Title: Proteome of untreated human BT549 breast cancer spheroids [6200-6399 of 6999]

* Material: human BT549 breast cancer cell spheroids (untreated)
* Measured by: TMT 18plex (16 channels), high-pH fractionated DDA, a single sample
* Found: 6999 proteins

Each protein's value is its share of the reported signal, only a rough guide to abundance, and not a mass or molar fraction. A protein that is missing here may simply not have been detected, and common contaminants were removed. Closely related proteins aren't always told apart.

6200. RFX1 [4.1 ppm]
6201. ZNHIT6 [4.1 ppm]
6202. CNTRL [4 ppm]
6203. NSMAF [4 ppm]
6204. LIMK1 [4 ppm]
6205. KIFAP3 [4 ppm]
6206. GGT5 [4 ppm]
6207. MORC4 [4 ppm]
6208. SCAF4 [4 ppm]
6209. TERF1 [4 ppm]
6210. TRUB2 [4 ppm]
6211. ARFRP1 [4 ppm]
6212. STOML1 [4 ppm]
6213. AMOT [4 ppm]
6214. SMAD5 [4 ppm]
6215. ORAI1 [4 ppm]
6216. APBA3 [4 ppm]
6217. PMS2 [4 ppm]
6218. CDH10 [4 ppm]
6219. FBXO2 [4 ppm]
6220. IFT88 [4 ppm]
6221. AASS [4 ppm]
6222. GXYLT1 [4 ppm]
6223. FAM169A [4 ppm]
6224. MET [4 ppm]
6225. FBXW11 [4 ppm]
6226. ZNF593 [3.9 ppm]
6227. GPR108 [3.9 ppm]
6228. TPRN [3.9 ppm]
6229. HDAC7 [3.9 ppm]
6230. ZBTB11 [3.9 ppm]
6231. PPP2R5B [3.9 ppm]
6232. ANKRD44 [3.9 ppm]
6233. ABL2 [3.9 ppm]
6234. TMEM67 [3.9 ppm]
6235. AP5S1 [3.9 ppm]
6236. DEF6 [3.9 ppm]
6237. MARVELD2 [3.9 ppm]
6238. LSM10 [3.9 ppm]
6239. MYLK [3.9 ppm]
6240. USP38 [3.9 ppm]
6241. TTC21B [3.9 ppm]
6242. WHAMM [3.9 ppm]
6243. DOT1L [3.9 ppm]
6244. TAF5 [3.9 ppm]
6245. WHR1 [3.9 ppm]
6246. PLEKHG4 [3.9 ppm]
6247. LPIN1 [3.9 ppm]
6248. DIP2A [3.9 ppm]
6249. FAM98C [3.9 ppm]
6250. BEND3 [3.8 ppm]
6251. SIRT6 [3.8 ppm]
6252. RHOT1 [3.8 ppm]
6253. MLX [3.8 ppm]
6254. CCDC88C [3.8 ppm]
6255. F8A1 [3.8 ppm]
6256. TANGO6 [3.8 ppm]
6257. RBBP8 [3.8 ppm]
6258. BLOC1S5 [3.8 ppm]
6259. GMIP [3.8 ppm]
6260. SPRED1 [3.8 ppm]
6261. ZC3H12C [3.8 ppm]
6262. PATZ1 [3.8 ppm]
6263. GINM1 [3.8 ppm]
6264. ZSWIM8 [3.8 ppm]
6265. FGGY [3.8 ppm]
6266. ZFC3H1 [3.8 ppm]
6267. TRMT10A [3.8 ppm]
6268. PLEKHF2 [3.8 ppm]
6269. DCP1A [3.8 ppm]
6270. SLC16A2 [3.8 ppm]
6271. JADE1 [3.8 ppm]
6272. FAM111B [3.8 ppm]
6273. ITPRIPL2 [3.8 ppm]
6274. KLHDC2 [3.7 ppm]
6275. ELF1 [3.7 ppm]
6276. AFF1 [3.7 ppm]
6277. MAST3 [3.7 ppm]
6278. MISP [3.7 ppm]
6279. NRP2 [3.7 ppm]
6280. FBXW5 [3.7 ppm]
6281. DNAH3 [3.7 ppm]
6282. MED6 [3.7 ppm]
6283. NFKBIL1 [3.7 ppm]
6284. AGMAT [3.7 ppm]
6285. UXS1 [3.7 ppm]
6286. DCAF4 [3.7 ppm]
6287. NME6 [3.7 ppm]
6288. HMGXB4 [3.6 ppm]
6289. NR4A3 [3.6 ppm]
6290. PLAU [3.6 ppm]
6291. CERS6 [3.6 ppm]
6292. SAC3D1 [3.6 ppm]
6293. ZDHHC13 [3.6 ppm]
6294. BICRA [3.6 ppm]
6295. AMOTL2 [3.6 ppm]
6296. GRAMD2B [3.6 ppm]
6297. HYDIN [3.6 ppm]
6298. ABHD5 [3.6 ppm]
6299. CKAP2L [3.6 ppm]
6300. RPS6KB2 [3.6 ppm]
6301. HACE1 [3.6 ppm]
6302. CA5B [3.6 ppm]
6303. RGL2 [3.6 ppm]
6304. DYNC2I1 [3.6 ppm]
6305. EFS [3.6 ppm]
6306. WRN [3.6 ppm]
6307. FAAH [3.6 ppm]
6308. POF1B [3.5 ppm]
6309. PRDM2 [3.5 ppm]
6310. CENPH [3.5 ppm]
6311. CCDC85C [3.5 ppm]
6312. KBTBD7 [3.5 ppm]
6313. TDP2 [3.5 ppm]
6314. PPP6R2 [3.5 ppm]
6315. LRP1B [3.5 ppm]
6316. ZFP62 [3.5 ppm]
6317. UBN1 [3.5 ppm]
6318. RGP1 [3.5 ppm]
6319. MERTK [3.5 ppm]
6320. PPIP5K1 [3.5 ppm]
6321. CTAGE1 [3.5 ppm]
6322. TCF20 [3.5 ppm]
6323. GCAT [3.5 ppm]
6324. HYCC2 [3.5 ppm]
6325. LIMD2 [3.5 ppm]
6326. STIM2 [3.5 ppm]
6327. AK9 [3.5 ppm]
6328. BTBD9 [3.5 ppm]
6329. TRAPPC6B [3.5 ppm]
6330. FBXO11 [3.5 ppm]
6331. TBC1D7 [3.5 ppm]
6332. CDK5RAP1 [3.5 ppm]
6333. MINDY2 [3.5 ppm]
6334. KNSTRN [3.5 ppm]
6335. CHSY1 [3.4 ppm]
6336. ZCCHC3 [3.4 ppm]
6337. NTHL1 [3.4 ppm]
6338. UBE2D4 [3.4 ppm]
6339. WNK3 [3.4 ppm]
6340. RPF1 [3.4 ppm]
6341. SESTD1 [3.4 ppm]
6342. INTS6L [3.4 ppm]
6343. PAN3 [3.4 ppm]
6344. GTF2H2 [3.4 ppm]
6345. CYTH2 [3.4 ppm]
6346. STMN3 [3.4 ppm]
6347. P4HTM [3.4 ppm]
6348. CRACDL [3.4 ppm]
6349. CHTF18 [3.4 ppm]
6350. EPB41L5 [3.4 ppm]
6351. DPP8 [3.4 ppm]
6352. GNA14 [3.4 ppm]
6353. BMPR1A [3.4 ppm]
6354. ZNF654 [3.4 ppm]
6355. PRDM10 [3.3 ppm]
6356. NOPCHAP1 [3.3 ppm]
6357. RELL1 [3.3 ppm]
6358. WDR45B [3.3 ppm]
6359. RAB39A [3.3 ppm]
6360. TEP1 [3.3 ppm]
6361. DCAKD [3.3 ppm]
6362. RASSF8 [3.3 ppm]
6363. FBXO7 [3.3 ppm]
6364. MAFG [3.3 ppm]
6365. MRNIP [3.3 ppm]
6366. ZDHHC21 [3.3 ppm]
6367. SH3BP1 [3.3 ppm]
6368. RALGPS2 [3.3 ppm]
6369. MEX3C [3.3 ppm]
6370. MAGI3 [3.3 ppm]
6371. ABCA5 [3.3 ppm]
6372. PPM1N [3.3 ppm]
6373. KXD1 [3.3 ppm]
6374. NEK6 [3.3 ppm]
6375. NKIRAS2 [3.3 ppm]
6376. CCNDBP1 [3.2 ppm]
6377. IGSF8 [3.2 ppm]
6378. ZBTB4 [3.2 ppm]
6379. ABTB2 [3.2 ppm]
6380. LRP5 [3.2 ppm]
6381. CBARP [3.2 ppm]
6382. CNOT11 [3.2 ppm]
6383. PIK3CD [3.2 ppm]
6384. ALKBH4 [3.2 ppm]
6385. PROCR [3.2 ppm]
6386. DCAF15 [3.2 ppm]
6387. SUPT7L [3.2 ppm]
6388. TMCC1 [3.2 ppm]
6389. TNKS [3.2 ppm]
6390. ING2 [3.2 ppm]
6391. VASN [3.2 ppm]
6392. CEP120 [3.2 ppm]
6393. SEC22A [3.2 ppm]
6394. KAT6B [3.2 ppm]
6395. ESPL1 [3.2 ppm]
6396. ESRRA [3.1 ppm]
6397. PGPEP1 [3.1 ppm]
6398. SBF2 [3.1 ppm]
6399. CD70 [3.1 ppm]